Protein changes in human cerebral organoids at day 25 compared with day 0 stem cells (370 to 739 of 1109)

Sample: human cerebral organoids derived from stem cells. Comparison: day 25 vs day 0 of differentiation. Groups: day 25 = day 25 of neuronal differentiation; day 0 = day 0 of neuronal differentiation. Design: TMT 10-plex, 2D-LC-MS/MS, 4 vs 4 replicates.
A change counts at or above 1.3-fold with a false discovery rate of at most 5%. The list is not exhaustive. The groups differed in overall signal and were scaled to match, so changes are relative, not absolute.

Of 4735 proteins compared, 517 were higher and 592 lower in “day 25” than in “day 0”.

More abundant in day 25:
TH [P07101] | 1.6x, 3/3 agree
GNAS [Q5JWF2] | 1.6x, 4/4 agree
EPHX2 [P34913] | 1.6x, 4/4 agree
CACHD1 [Q5VU97] | 1.6x, 2/2 agree
SRR [Q9GZT4] | 1.6x, 4/4 agree
PDE1B [Q01064] | 1.6x, 4/4 agree
PCSK1N [Q9UHG2] | 1.6x, 4/4 agree
BRD1 [O95696] | 1.6x, 3/3 agree
DPYSL5 [Q9BPU6] | 1.6x, 4/4 agree
DLGAP4 [Q9Y2H0] | 1.6x, 4/4 agree
ERGIC1 [Q969X5] | 1.6x, 4/4 agree
FRG1 [Q14331] | 1.6x, 2/2 agree
DCTN5 [Q9BTE1] | 1.6x, 4/4 agree
PREX1 [Q8TCU6] | 1.6x, 4/4 agree
DYNLL2 [Q96FJ2] | 1.6x, 4/4 agree
WWOX [Q9NZC7] | 1.6x, 2/2 agree
OPCML [Q14982] | 1.6x, 3/3 agree
NECAB2 [Q7Z6G3] | 1.6x, 4/4 agree
TMEM68 [Q96MH6] | 1.6x, 4/4 agree
ABAT [P80404] | 1.6x, 4/4 agree
RALY [Q9UKM9] | 1.6x, 4/4 agree
SNCG [O76070] | 1.6x, 3/3 agree
SLC25A20 [O43772] | 1.6x, 4/4 agree
AKR7A2 [O43488] | 1.6x, 4/4 agree
PNPLA8 [Q9NP80] | 1.6x, 4/4 agree
EPM2AIP1 [Q7L775] | 1.6x, 4/4 agree
DDAH2 [O95865] | 1.6x, 4/4 agree
CRIP2 [P52943] | 1.6x, 4/4 agree
HDGFL3 [Q9Y3E1] | 1.6x, 4/4 agree
FOXK1 [P85037] | 1.6x, 4/4 agree
PTGR1 [Q14914] | 1.6x, 4/4 agree
CHCHD5 [Q9BSY4] | 1.6x, 4/4 agree
BCLAF1 [Q9NYF8] | 1.6x, 4/4 agree
EBF1/EBF2 [Q9UH73] | 1.6x, 4/4 agree
NCAM1 [A0A087WWD4] | 1.6x, 4/4 agree
SUGP2 [Q8IX01] | 1.6x, 4/4 agree
ILF2 [Q12905] | 1.6x, 4/4 agree
NRF1 [Q16656] | 1.6x, 2/2 agree
TP53BP1 [Q12888] | 1.6x, 4/4 agree
TMEM43 [Q9BTV4] | 1.6x, 4/4 agree
RPRD1B [Q9NQG5] | 1.6x, 4/4 agree
TERF2IP [Q9NYB0] | 1.6x, 4/4 agree
ILF3 [Q12906] | 1.6x, 4/4 agree
SARNP [P82979] | 1.6x, 4/4 agree
OSBPL3 [Q9H4L5] | 1.6x, 3/3 agree
PIGU [Q9H490] | 1.6x, 4/4 agree
ALYREF [Q86V81] | 1.6x, 4/4 agree
CWC15 [Q9P013] | 1.6x, 3/3 agree
ERLIN1 [O75477] | 1.6x, 4/4 agree
PHPT1 [Q9NRX4] | 1.6x, 4/4 agree
SOD2 [P04179] | 1.6x, 4/4 agree
CXADR [P78310] | 1.6x, 4/4 agree
BAZ1A [Q9NRL2] | 1.6x, 3/3 agree
ELAVL1 [Q15717] | 1.6x, 4/4 agree
GNB1 [P62873] | 1.6x, 4/4 agree
GNAI1 [P63096] | 1.6x, 4/4 agree
LMAN2L [Q9H0V9] | 1.6x, 4/4 agree
DCX [O43602] | 1.6x, 4/4 agree
FNDC3A [Q9Y2H6] | 1.6x, 3/3 agree
HNRNPUL2 [Q1KMD3] | 1.6x, 4/4 agree
ISLR2 [Q6UXK2] | 1.6x, 4/4 agree
GGCX [P38435] | 1.5x, 2/2 agree
SFXN3 [Q9BWM7] | 1.5x, 4/4 agree
NOVA1 [P51513] | 1.5x, 3/3 agree
DNAJC9 [Q8WXX5] | 1.5x, 4/4 agree
TUSC3 [Q13454] | 1.5x, 4/4 agree
NES [P48681] | 1.5x, 4/4 agree
SAFB [Q15424] | 1.5x, 4/4 agree
SNRPD1 [P62314] | 1.5x, 4/4 agree
U2AF2 [P26368] | 1.5x, 4/4 agree
ATP2B1 [P20020] | 1.5x, 4/4 agree
HDAC6 [Q9UBN7] | 1.5x, 3/3 agree
NEU3 [Q9UQ49] | 1.5x, 4/4 agree
HNRNPDL [O14979] | 1.5x, 4/4 agree
XXYLT1 [Q8NBI6] | 1.5x, 4/4 agree
PALM [O75781] | 1.5x, 4/4 agree
VPS26B [Q4G0F5] | 1.5x, 4/4 agree
GALC [P54803] | 1.5x, 4/4 agree
LDAH [Q9H6V9] | 1.5x, 4/4 agree
LSM5 [Q9Y4Y9] | 1.5x, 4/4 agree
CTSB [P07858] | 1.5x, 4/4 agree
TOP2B [Q02880] | 1.5x, 4/4 agree
CBX5 [P45973] | 1.5x, 4/4 agree
CYRIA [Q9H0Q0] | 1.5x, 4/4 agree
AGRN [O00468] | 1.5x, 4/4 agree
EWSR1 [Q01844] | 1.5x, 4/4 agree
GNG2 [P59768] | 1.5x, 4/4 agree
COTL1 [Q14019] | 1.5x, 4/4 agree
BMP1 [P13497] | 1.5x, 4/4 agree
BACC1 [Q8IXM2] | 1.5x, 4/4 agree
SPATA20 [Q8TB22] | 1.5x, 3/3 agree
FGF13 [Q92913] | 1.5x, 4/4 agree
TMLHE [Q9NVH6] | 1.5x, 4/4 agree
SUMO2/SUMO4 [P61956] | 1.5x, 4/4 agree
RASA3 [Q14644] | 1.5x, 4/4 agree
FUT8 [Q9BYC5] | 1.5x, 4/4 agree
UBTD2/UBTD1 [Q8WUN7] | 1.5x, 3/3 agree
ZNF521 [Q96K83] | 1.5x, 4/4 agree
GLOD4 [F6TLX2] | 1.5x, 4/4 agree
RANBP6 [O60518] | 1.5x, 4/4 agree
GNG12 [Q9UBI6] | 1.5x, 4/4 agree
CHAMP1 [Q96JM3] | 1.5x, 4/4 agree
TENM3 [Q9P273] | 1.5x, 4/4 agree
RSBN1 [Q5VWQ0] | 1.5x, 3/3 agree
FAM162A [Q96A26] | 1.5x, 4/4 agree
ALG9 [Q9H6U8] | 1.5x, 4/4 agree
STX12 [Q86Y82] | 1.5x, 4/4 agree
AMPD2 [Q01433] | 1.5x, 4/4 agree
HSDL1 [Q3SXM5] | 1.5x, 4/4 agree
PLP1 [P60201] | 1.5x, 4/4 agree
RBMX [P38159] | 1.5x, 4/4 agree
GSTM3 [P21266] | 1.5x, 4/4 agree
SSBP3/SSBP2/SSBP4 [Q9BWW4] | 1.5x, 2/2 agree
TMEM209 [Q96SK2] | 1.5x, 4/4 agree
TMPO [P42166] | 1.5x, 4/4 agree
PFDN4 [Q9NQP4] | 1.5x, 4/4 agree
CAPN2 [P17655] | 1.5x, 4/4 agree
MTX3 [Q5HYI7] | 1.5x, 2/2 agree
PBRM1 [Q86U86] | 1.5x, 4/4 agree
MOXD1 [Q6UVY6] | 1.5x, 4/4 agree
CD59 [P13987] | 1.5x, 4/4 agree
RNF2 [Q99496] | 1.5x, 4/4 agree
PHIP [Q8WWQ0] | 1.5x, 4/4 agree
THRAP3 [Q9Y2W1] | 1.5x, 4/4 agree
EPHA4 [P54764] | 1.5x, 4/4 agree
GBE1 [Q04446] | 1.5x, 4/4 agree
NIPSNAP1 [Q9BPW8] | 1.5x, 4/4 agree
TRA2B [P62995] | 1.5x, 4/4 agree
CDV3 [Q9UKY7] | 1.5x, 4/4 agree
RUFY3 [Q7L099] | 1.5x, 4/4 agree
MTCL3 [Q5TF21] | 1.5x, 4/4 agree
BCHE [P06276] | 1.5x, 4/4 agree
CADM1 [Q9BY67] | 1.5x, 4/4 agree
MAP6 [Q96JE9] | 1.5x, 4/4 agree
ANXA1 [P04083] | 1.5x, 4/4 agree
FABP7 [O15540] | 1.5x, 4/4 agree
TTC38 [Q5R3I4] | 1.5x, 4/4 agree
TMEM94 [Q12767] | 1.5x, 4/4 agree
FHL1 [Q13642] | 1.5x, 4/4 agree
UBA1 [P22314] | 1.4x, 4/4 agree
EPB41L3 [Q9Y2J2] | 1.4x, 4/4 agree
RFK [Q969G6] | 1.4x, 4/4 agree
APMAP [Q9HDC9] | 1.4x, 4/4 agree
YWHAE [P62258] | 1.4x, 4/4 agree
SF3B4 [Q15427] | 1.4x, 4/4 agree
MAZ [P56270] | 1.4x, 3/3 agree
VANGL2 [Q9ULK5] | 1.4x, 4/4 agree
CRB2 [Q5IJ48] | 1.4x, 4/4 agree
CLTB [P09497] | 1.4x, 4/4 agree
TXN2 [Q99757] | 1.4x, 4/4 agree
ACTR1B [P42025] | 1.4x, 4/4 agree
HACD3 [Q9P035] | 1.4x, 4/4 agree
STT3B [Q8TCJ2] | 1.4x, 4/4 agree
SCARB2 [Q14108] | 1.4x, 4/4 agree
GSTA4 [O15217] | 1.4x, 4/4 agree
RAB5A [P20339] | 1.4x, 4/4 agree
ACYP1 [P07311] | 1.4x, 4/4 agree
PHF20L1 [A8MW92] | 1.4x, 4/4 agree
CBX1 [P83916] | 1.4x, 3/3 agree
NADK2 [Q4G0N4] | 1.4x, 4/4 agree
CLN5 [O75503] | 1.4x, 4/4 agree
MAP1LC3B/MAP1LC3B2 [Q9GZQ8] | 1.4x, 4/4 agree
SEPTIN11 [Q9NVA2] | 1.4x, 4/4 agree
NOTCH2 [Q04721] | 1.4x, 3/3 agree
HNRNPK [P61978] | 1.4x, 4/4 agree
PFKL [P17858] | 1.4x, 4/4 agree
STIM1 [Q13586] | 1.4x, 4/4 agree
CPSF7 [Q8N684] | 1.4x, 4/4 agree
DCC [P43146] | 1.4x, 4/4 agree
ANP32A [P39687] | 1.4x, 4/4 agree
DOCK11 [Q5JSL3] | 1.4x, 3/3 agree
NAT14 [Q8WUY8] | 1.4x, 4/4 agree
RUSF1 [Q96GQ5] | 1.4x, 4/4 agree
SEC61A2 [Q9H9S3] | 1.4x, 3/3 agree
ABHD10 [Q9NUJ1] | 1.4x, 4/4 agree
ADGRL3 [E7EMR3] | 1.4x, 4/4 agree
SRSF4 [Q08170] | 1.4x, 4/4 agree
CMPK1 [P30085] | 1.4x, 4/4 agree
ASAH1 [Q13510] | 1.4x, 4/4 agree
LYRM1 [O43325] | 1.4x, 3/3 agree
CCDC93 [Q567U6] | 1.4x, 4/4 agree
RAD23B [P54727] | 1.4x, 4/4 agree
TUBB3 [Q13509] | 1.4x, 4/4 agree
EPHB2 [P29323] | 1.4x, 4/4 agree
MTDH [Q86UE4] | 1.4x, 4/4 agree

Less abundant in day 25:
ANXA11 [P50995] | 1.7x, 3/3 agree
NIFK [Q9BYG3] | 1.7x, 4/4 agree
PDXDC1 [Q6P996] | 1.7x, 4/4 agree
NOC4L [Q9BVI4] | 1.7x, 4/4 agree
UBE2G1 [P62253] | 1.7x, 4/4 agree
UTP4 [Q969X6] | 1.7x, 4/4 agree
NOL11 [Q9H8H0] | 1.7x, 4/4 agree
PPIF [P30405] | 1.7x, 4/4 agree
FASTKD5 [Q7L8L6] | 1.7x, 4/4 agree
MYBBP1A [Q9BQG0] | 1.7x, 4/4 agree
MTFP1 [Q9UDX5] | 1.7x, 4/4 agree
HELLS [Q9NRZ9] | 1.7x, 4/4 agree
GFPT1 [Q06210] | 1.7x, 4/4 agree
PALS2 [Q9NZW5] | 1.7x, 4/4 agree
NDUFS6 [O75380] | 1.6x, 4/4 agree
FTSJ3 [Q8IY81] | 1.6x, 4/4 agree
SCO1 [O75880] | 1.6x, 4/4 agree
NOP53 [Q9NZM5] | 1.6x, 2/2 agree
HSP90AB1 [P08238] | 1.6x, 4/4 agree
G3BP1 [Q13283] | 1.6x, 4/4 agree
WDR3 [Q9UNX4] | 1.6x, 4/4 agree
COX5B [P10606] | 1.6x, 4/4 agree
CYCS [P99999] | 1.6x, 4/4 agree
NLE1 [Q9NVX2] | 1.6x, 3/3 agree
NDUFAB1 [O14561] | 1.6x, 4/4 agree
CALD1 [E9PGZ1] | 1.6x, 4/4 agree
AACS [Q86V21] | 1.6x, 3/3 agree
PWP2 [Q15269] | 1.6x, 4/4 agree
NOP2 [P46087] | 1.6x, 4/4 agree
LPP [Q93052] | 1.6x, 4/4 agree
MCM5 [P33992] | 1.6x, 4/4 agree
PCYT1A [P49585] | 1.6x, 4/4 agree
BYSL [Q13895] | 1.6x, 4/4 agree
EIF4A1 [P60842] | 1.6x, 4/4 agree
YARS2 [Q9Y2Z4] | 1.6x, 4/4 agree
HECTD1 [Q9ULT8] | 1.6x, 4/4 agree
JUP [P14923] | 1.6x, 4/4 agree
RPS12 [P25398] | 1.6x, 4/4 agree
ITM2B [Q9Y287] | 1.6x, 3/3 agree
EIF1 [P41567] | 1.6x, 4/4 agree
HNRNPF [P52597] | 1.6x, 4/4 agree
ARMCX2 [Q7L311] | 1.6x, 4/4 agree
MRPL15 [Q9P015] | 1.6x, 4/4 agree
NLN [Q9BYT8] | 1.6x, 4/4 agree
TMX2 [Q9Y320] | 1.6x, 4/4 agree
FLNB [O75369] | 1.6x, 4/4 agree
MRPS23 [Q9Y3D9] | 1.6x, 4/4 agree
BCAT2 [O15382] | 1.6x, 4/4 agree
PDCD10 [Q9BUL8] | 1.6x, 2/2 agree
LSG1 [Q9H089] | 1.6x, 4/4 agree
ARMT1 [Q9H993] | 1.6x, 4/4 agree
TIMM44 [O43615] | 1.6x, 4/4 agree
GSTZ1 [O43708] | 1.6x, 4/4 agree
LRP8 [Q14114] | 1.6x, 4/4 agree
TBL3 [Q12788] | 1.6x, 4/4 agree
UTP20 [O75691] | 1.6x, 4/4 agree
ATP6V0A2 [Q9Y487] | 1.6x, 3/3 agree
ANKRD17 [O75179] | 1.6x, 2/2 agree
UBR5 [O95071] | 1.6x, 4/4 agree
SLC25A5 [P05141] | 1.6x, 4/4 agree
HEATR1 [Q9H583] | 1.6x, 4/4 agree
RCL1 [Q9Y2P8] | 1.6x, 4/4 agree
COX7A2 [P14406] | 1.6x, 4/4 agree
DNMT3A [Q9Y6K1] | 1.6x, 4/4 agree
FBXO2 [Q9UK22] | 1.6x, 3/3 agree
NEU1 [Q99519] | 1.6x, 3/3 agree
LIMA1 [Q9UHB6] | 1.6x, 4/4 agree
LPCAT1 [Q8NF37] | 1.6x, 4/4 agree
CTBP2 [P56545] | 1.6x, 4/4 agree
SMARCAD1 [Q9H4L7] | 1.6x, 3/3 agree
MRPS22 [P82650] | 1.6x, 4/4 agree
WDR74 [Q6RFH5] | 1.6x, 4/4 agree
COX4I1 [P13073] | 1.6x, 4/4 agree
PTGES3 [Q15185] | 1.6x, 4/4 agree
COX6C [P09669] | 1.6x, 4/4 agree
PRMT1 [Q99873] | 1.6x, 4/4 agree
ABCF3 [Q9NUQ8] | 1.6x, 4/4 agree
SSR4 [P51571] | 1.6x, 4/4 agree
CIT [O14578] | 1.6x, 4/4 agree
NOL6 [Q9H6R4] | 1.6x, 4/4 agree
WDR12 [Q9GZL7] | 1.6x, 4/4 agree
GNL2 [Q13823] | 1.6x, 3/3 agree
DDX20 [Q9UHI6] | 1.6x, 4/4 agree
AKAP12 [Q02952] | 1.6x, 4/4 agree
ANXA4 [P09525] | 1.6x, 3/3 agree
RPS21 [P63220] | 1.5x, 4/4 agree
RANGAP1 [P46060] | 1.5x, 4/4 agree
PDHX [O00330] | 1.5x, 4/4 agree
EIF2A [Q9BY44] | 1.5x, 4/4 agree
MRPS34 [P82930] | 1.5x, 4/4 agree
MCM7 [P33993] | 1.5x, 4/4 agree
DAZAP1 [Q96EP5] | 1.5x, 4/4 agree
ALDH1B1 [P30837] | 1.5x, 4/4 agree
RPS27 [P42677] | 1.5x, 4/4 agree
APLP2 [Q06481] | 1.5x, 4/4 agree
PTRH2 [Q9Y3E5] | 1.5x, 4/4 agree
ACAA2 [P42765] | 1.5x, 4/4 agree
TBRG4 [Q969Z0] | 1.5x, 4/4 agree
WDR36 [Q8NI36] | 1.5x, 4/4 agree
ARFGAP2 [Q8N6H7] | 1.5x, 2/2 agree
GFM1 [Q96RP9] | 1.5x, 4/4 agree
FAM98A [Q8NCA5] | 1.5x, 4/4 agree
GNL3 [Q9BVP2] | 1.5x, 4/4 agree
TCEA1 [P23193] | 1.5x, 3/3 agree
MRPS17 [Q9Y2R5] | 1.5x, 4/4 agree
NIP7 [Q9Y221] | 1.5x, 3/3 agree
GOT2 [P00505] | 1.5x, 4/4 agree
PWP1 [Q13610] | 1.5x, 4/4 agree
MCU [Q8NE86] | 1.5x, 4/4 agree
IGF2R [P11717] | 1.5x, 4/4 agree
ATAD3B [Q5T9A4] | 1.5x, 4/4 agree
MRPL53 [Q96EL3] | 1.5x, 2/2 agree
EZR [P15311] | 1.5x, 4/4 agree
LARP4B [Q92615] | 1.5x, 3/3 agree
MPHOSPH10 [O00566] | 1.5x, 4/4 agree
TIMM13 [Q9Y5L4] | 1.5x, 4/4 agree
NUP37 [Q8NFH4] | 1.5x, 4/4 agree
LMNA [P02545] | 1.5x, 4/4 agree
ARFGEF1/ARFGEF2 [Q9Y6D6] | 1.5x, 4/4 agree
IGF2BP3 [O00425] | 1.5x, 4/4 agree
VASP [P50552] | 1.5x, 3/3 agree
NSA2 [O95478] | 1.5x, 3/3 agree
CC2D1A [Q6P1N0] | 1.5x, 4/4 agree
RPS10/RPS10P5 [P46783] | 1.5x, 4/4 agree
RAB3B [P20337] | 1.5x, 2/2 agree
RPLP2 [P05387] | 1.5x, 4/4 agree
ZNF622 [Q969S3] | 1.5x, 3/3 agree
PRKCI [P41743] | 1.5x, 4/4 agree
RNGTT [O60942] | 1.5x, 3/3 agree
SFRP1 [Q8N474] | 1.5x, 3/3 agree
XPO5 [Q9HAV4] | 1.5x, 4/4 agree
RRP1 [P56182] | 1.5x, 4/4 agree
MIEF1 [L0R8F8] | 1.5x, 4/4 agree
RACK1 [P63244] | 1.5x, 4/4 agree
RPS23 [P62266] | 1.5x, 4/4 agree
PUM3 [Q15397] | 1.5x, 4/4 agree
PRIM1 [P49642] | 1.5x, 4/4 agree
MGME1 [Q9BQP7] | 1.5x, 3/3 agree
HSP90B1 [P14625] | 1.5x, 4/4 agree
MRPL39 [Q9NYK5] | 1.5x, 4/4 agree
CYP51A1 [Q16850] | 1.5x, 4/4 agree
EEF1A1P5/EEF1A1 [Q5VTE0] | 1.5x, 4/4 agree
TFB1M [Q8WVM0] | 1.5x, 4/4 agree
SRPK1 [Q96SB4] | 1.5x, 3/3 agree
ACSL3 [O95573] | 1.5x, 4/4 agree
FLNA [P21333] | 1.5x, 4/4 agree
PLPP3 [O14495] | 1.5x, 4/4 agree
ELAC2 [Q9BQ52] | 1.5x, 3/3 agree
RPL38 [P63173] | 1.5x, 4/4 agree
OGFOD1 [Q8N543] | 1.5x, 4/4 agree
SLC16A1 [P53985] | 1.5x, 4/4 agree
ARL2 [P36404] | 1.5x, 4/4 agree
ARMC6 [Q6NXE6] | 1.5x, 4/4 agree
TPM3 [A0A087WWU8] | 1.5x, 4/4 agree
PXN [P49023] | 1.5x, 3/3 agree
CHMP7 [Q8WUX9] | 1.5x, 3/3 agree
EIF4G1 [Q04637] | 1.5x, 4/4 agree
DRG1 [Q9Y295] | 1.5x, 4/4 agree
ABCF2 [Q9UG63] | 1.5x, 4/4 agree
MRPL23 [Q16540] | 1.5x, 4/4 agree
RRP15 [Q9Y3B9] | 1.5x, 3/3 agree
ATP5F1EP2/ATP5F1E [Q5VTU8] | 1.5x, 4/4 agree
FLVCR1 [Q9Y5Y0] | 1.5x, 3/3 agree
MRPL11 [Q9Y3B7] | 1.5x, 4/4 agree
FASN [P49327] | 1.5x, 4/4 agree
IQGAP1 [P46940] | 1.5x, 4/4 agree
DAP3 [P51398] | 1.5x, 4/4 agree
DNAJB12 [Q9NXW2] | 1.5x, 3/3 agree
IDH3B [O43837] | 1.5x, 4/4 agree
LYRM7 [Q5U5X0] | 1.5x, 3/3 agree
SPTLC2 [O15270] | 1.5x, 3/3 agree
RPS14 [P62263] | 1.5x, 4/4 agree
POGLUT2 [Q6UW63] | 1.5x, 4/4 agree
LARP1 [Q6PKG0] | 1.5x, 4/4 agree
BOLA2 [Q9H3K6] | 1.5x, 4/4 agree
IMPDH2 [P12268] | 1.5x, 4/4 agree
NKRF [O15226] | 1.5x, 4/4 agree
EBNA1BP2 [Q99848] | 1.5x, 4/4 agree
NOMO2/NOMO3/NOMO1 [Q5JPE7] | 1.5x, 4/4 agree
PIP4K2C [Q8TBX8] | 1.5x, 4/4 agree
HK2 [P52789] | 1.5x, 4/4 agree
SDF4 [Q9BRK5] | 1.5x, 4/4 agree
MCM2 [P49736] | 1.5x, 4/4 agree
HSPA14 [Q0VDF9] | 1.5x, 3/3 agree
EXOSC9 [Q06265] | 1.5x, 3/3 agree